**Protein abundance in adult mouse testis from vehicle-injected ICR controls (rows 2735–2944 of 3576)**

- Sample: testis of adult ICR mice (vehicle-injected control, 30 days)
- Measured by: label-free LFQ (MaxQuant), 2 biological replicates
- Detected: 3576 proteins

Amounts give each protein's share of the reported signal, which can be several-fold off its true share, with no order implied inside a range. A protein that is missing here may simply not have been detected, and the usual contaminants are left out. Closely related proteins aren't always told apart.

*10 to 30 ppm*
symbol	name
Aasdhppt	L-aminoadipate-semialdehyde dehydrogenase-phosphopantetheinyl transferase
Acbd5	Acyl-CoA-binding domain-containing protein 5
Acot1/Acot2	Acyl-coenzyme A thioesterase 1
Adam6b	A disintegrin and metallopeptidase domain 6B
Agt	Angiotensinogen
Aip	AH receptor-interacting protein
Akap1	A-kinase anchor protein 1, mitochondrial
Alg5	Dolichyl-phosphate beta-glucosyltransferase
Ambp	Protein AMBP
Apoc3	Apolipoprotein C-III
Apool	MICOS complex subunit Mic27
Arhgef6	Rho guanine nucleotide exchange factor 6
Arxes2/Arxes1	Adipocyte-related X-chromosome expressed sequence 2
Atg4b	Cysteine protease ATG4B
Atg7	Ubiquitin-like modifier-activating enzyme ATG7
Babam2	BRISC and BRCA1-A complex member 2
BC048507	Dynein light chain
Bltp3b	Bridge-like lipid transfer protein family member 3B
Bud31	Protein BUD31 homolog
Capns1	Calpain small subunit 1
Ccdc124	Coiled-coil domain-containing protein 124
Ccdc186	Coiled-coil domain-containing protein 186
Cdipt	CDP-diacylglycerol--inositol 3-phosphatidyltransferase
Cers3	Ceramide synthase 3
Cfap206	Cilia- and flagella-associated protein 206
Cfap45	Cilia- and flagella-associated protein 45
Chmp5	Charged multivesicular body protein 5
Clybl	Citramalyl-CoA lyase, mitochondrial
Cnn1	Calponin-1
Cnn2	Calponin-2
Cnp	2',3'-cyclic-nucleotide 3'-phosphodiesterase
Coq3	Ubiquinone biosynthesis O-methyltransferase, mitochondrial
Coro1a	Coronin-1A
Cox15	Heme A synthase COX15
Ctsf	Cathepsin F
Cyth2/Cyth1	Cytohesin-2
Dcakd	Dephospho-CoA kinase domain-containing protein
Dek	Protein DEK
Denr	Density-regulated protein
Dhdh	Trans-1,2-dihydrobenzene-1,2-diol dehydrogenase
Dnajb4	DnaJ homolog subfamily B member 4
Dst	Dystonin
Dus3l	tRNA-dihydrouridine(47) synthase [NAD(P)(+)]-like
Dync2i2	Cytoplasmic dynein 2 intermediate chain 2
Eif2b4	Translation initiation factor eIF2B subunit delta
Emd	Emerin
Eml4	Echinoderm microtubule-associated protein-like 4
Enpp4	Bis(5'-adenosyl)-triphosphatase enpp4
Eps15l1	Epidermal growth factor receptor substrate 15-like 1
Ercc2	General transcription and DNA repair factor IIH helicase subunit XPD
Exoc1	Exocyst complex component 1
Exoc7	Exocyst complex component 7
F2	Prothrombin
Fam78a	Protein FAM78A
Fbxo36	F-box only protein 36
Fntb	Protein farnesyltransferase subunit beta
Gatad2a	Transcriptional repressor p66 alpha
Gemin4	Gem (Nuclear organelle) associated protein 4
Gja1	Gap junction alpha-1 protein
Gml	Glycosylphosphatidylinositol anchored molecule like
Gna13	Guanine nucleotide-binding protein subunit alpha-13
Gnao1	Guanine nucleotide-binding protein G(o) subunit alpha
Golga1	Golgin subfamily A member 1
Grcc10	Protein C10
H2bl1	Histone H2B variant L1
Hcfc1	Host cell factor 1
Hirip3	HIRA-interacting protein 3
Htt	Huntingtin
Hypk	Huntingtin-interacting protein K
Igkv12-46	Immunoglobulin kappa variable 12-46
Igkv19-93	Immunoglobulin kappa chain variable 19-93
Iqcb1	IQ calmodulin-binding motif-containing protein 1
Iqcf3	IQ domain-containing protein F3
Iqcg	Dynein regulatory complex protein 9
Kank2	KN motif and ankyrin repeat domain-containing protein 2
Kctd12	BTB/POZ domain-containing protein KCTD12
Kifap3	Kinesin-associated protein 3
Ktn1	Kinectin
Kyat3	Kynurenine--oxoglutarate transaminase 3
Lamtor5	Ragulator complex protein LAMTOR5
Lnpk	Endoplasmic reticulum junction formation protein lunapark
Lrrc40	Leucine-rich repeat-containing protein 40
Lsm4	U6 snRNA-associated Sm-like protein LSm4
Map4k4	Traf2 and NCK-interacting protein kinase
Mcts1/Mcts2	Malignant T-cell-amplified sequence 1
Mfap1b/Mfap1a	Microfibrillar-associated protein 1B
Mri1	Methylthioribose-1-phosphate isomerase
Mtfr1l	Mitochondrial fission regulator 1-like
Mtmr6	Phosphatidylinositol-3,5-bisphosphate 3-phosphatase MTMR6
Myof	Myoferlin
Naa35	N-alpha-acetyltransferase 35, NatC auxiliary subunit
Nat8f1/Nat8/Nat8b-ps/…	N-acetyltransferase 8F1
Ndufb4	NADH dehydrogenase [ubiquinone] 1 beta subcomplex subunit 4
Ndufb7	NADH dehydrogenase [ubiquinone] 1 beta subcomplex subunit 7
Nelfb	Negative elongation factor B
Nme3	Nucleoside diphosphate kinase 3
Nudcd2	NudC domain-containing protein 2
Nup35	Nucleoporin NUP35
Nup54	Nuclear pore complex protein Nup54
Ostf1	Osteoclast-stimulating factor 1
Oxr1	Oxidation resistance protein 1
Pdzk1	Na(+)/H(+) exchange regulatory cofactor NHE-RF3
Pfdn4	Prefoldin subunit 4
Plcd1	1-phosphatidylinositol 4,5-bisphosphate phosphodiesterase delta-1
Polr2g	DNA-directed RNA polymerase II subunit RPB7
Ppat	Amidophosphoribosyltransferase
Prelp	Prolargin
Prnp	Major prion protein
Psph	Phosphoserine phosphatase
Ptdss2	Phosphatidylserine synthase 2
Ptges2	Prostaglandin E synthase 2
Ptpdc1	Protein tyrosine phosphatase domain-containing protein 1
Ptpn23	Tyrosine-protein phosphatase non-receptor type 23
Q8BPC6	Probable isocitrate dehydrogenase [NAD] gamma 2, mitochondrial
Rab24	Ras-related protein Rab-24
Rab9a	Ras-related protein Rab-9A
Rbbp6	E3 ubiquitin-protein ligase RBBP6
Rbm12	RNA-binding protein 12
Rbm46	Probable RNA-binding protein 46
Rela	Transcription factor p65
Reps1	RalBP1-associated Eps domain-containing protein 1
Retsat	All-trans-retinol 13,14-reductase
Rida	2-iminobutanoate/2-iminopropanoate deaminase
Rint1	RAD50-interacting protein 1
Scarb1	Scavenger receptor class B member 1
Sec23b	Protein transport protein Sec23B
Seh1l	Nucleoporin SEH1
Septin12	Septin-9
Slc11a2	Natural resistance-associated macrophage protein 2
Slc25a21	Mitochondrial 2-oxodicarboxylate carrier
Slc25a30	Kidney mitochondrial carrier protein 1
Slc25a35	Solute carrier family 25 member 35
Slc29a1	Equilibrative nucleoside transporter 1
Slc35b1	Solute carrier family 35 member B1
Smad2/Smad3/Smad9	Mothers against decapentaplegic homolog 2
Snupn	Snurportin-1
Snx12	Sorting nexin-12
Spatc1l	Speriolin-like protein
Sra1	Steroid receptor RNA activator 1
Srsf10	Serine/arginine-rich splicing factor 10
Stk3	Serine/threonine-protein kinase 3
Stxbp3	Syntaxin-binding protein 3
Syce2	Synaptonemal complex central element protein 2
Synrg	Synergin gamma
Tex12	Testis-expressed protein 12
Thoc5	THO complex subunit 5 homolog
Thumpd3	tRNA (guanine(6)-N(2))-methyltransferase THUMP3
Tm7sf2	Delta(14)-sterol reductase TM7SF2
Tmco1	Calcium load-activated calcium channel
Tmem175	Endosomal/lysosomal proton channel TMEM175
Ube2j1	Ubiquitin-conjugating enzyme E2 J1
Ubfd1	Ubiquitin domain-containing protein UBFD1
Unc119	Protein unc-119 homolog A
Usp24	Ubiquitin carboxyl-terminal hydrolase 24
Vasp	Vasodilator-stimulated phosphoprotein
Vkorc1l1	Vitamin K epoxide reductase complex subunit 1-like protein 1
Vma21	Vacuolar ATPase assembly integral membrane protein Vma21
Vps4b	Vacuolar protein sorting-associated protein 4B
Vrk1	Serine/threonine-protein kinase VRK1
Vtn	Vitronectin
Wdfy1	WD repeat and FYVE domain-containing protein 1
Xrn2	5'-3' exoribonuclease 2
Zw10	Centromere/kinetochore protein zw10 homolog
Zwint	Outer kinetochore KNL1 complex subunit ZWINT

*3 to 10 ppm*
gene	name
Bbs5	BBSome complex member BBS5
Ccnh	Cyclin-H
Cds2	Phosphatidate cytidylyltransferase 2
Cpsf3	Cleavage and polyadenylation specificity factor subunit 3
Dcun1d5	DCN1-like protein 5
Dock7	Dedicator of cytokinesis protein 7
Echdc3	Enoyl-CoA hydratase domain-containing protein 3, mitochondrial
Ergic1	Endoplasmic reticulum-Golgi intermediate compartment protein 1
Exoc2	Exocyst complex component 2
Flad1	FAD synthase
Gtf2h2	General transcription factor IIH subunit 2
Gtf2h4	General transcription factor IIH subunit 4
Hemgn	Hemogen
Igkv1-133	Immunoglobulin kappa variable 1-133
Ik	Protein Red
Ilk	Scaffold protein ILK
Isca2	Iron-sulfur cluster assembly 2 homolog, mitochondrial
Itga1	Integrin alpha-1
Magt1	Dolichyl-diphosphooligosaccharide--protein glycosyltransferase subunit MAGT1
Map2k2	Dual specificity mitogen-activated protein kinase kinase 2
Map2k4	Dual specificity mitogen-activated protein kinase kinase 4
Mgll	Monoglyceride lipase
Mgst3	Glutathione S-transferase 3, mitochondrial
Mns1	Meiosis-specific nuclear structural protein 1
Mtr	Methionine synthase
Nif3l1	NIF3-like protein 1
Nipsnap1	Protein NipSnap homolog 1
Npr1	Atrial natriuretic peptide receptor 1
Nudt4/Nudt11/Nudt10	Diphosphoinositol polyphosphate phosphohydrolase 2
P18528	Ig heavy chain V region 6.96
Pank4	4'-phosphopantetheine phosphatase
Psmc3ip	Homologous-pairing protein 2 homolog
Qsox1	Sulfhydryl oxidase 1
Rab3gap1	Rab3 GTPase-activating protein catalytic subunit
Ralgapb	Ral GTPase-activating protein subunit beta
Safb2	Scaffold attachment factor B2
Sec24a	Protein transport protein Sec24A
Sema7a	Semaphorin-7A
Septin11	Septin-11
Serpinf2	Alpha-2-antiplasmin
Sh3kbp1	SH3 domain-containing kinase-binding protein 1
Sntb2	Beta-2-syntrophin
Txn2	Thioredoxin, mitochondrial
Ube3c	Ubiquitin-protein ligase E3C
Vti1b	Vesicle transport through interaction with t-SNAREs homolog 1B
Wdr11	WD repeat-containing protein 11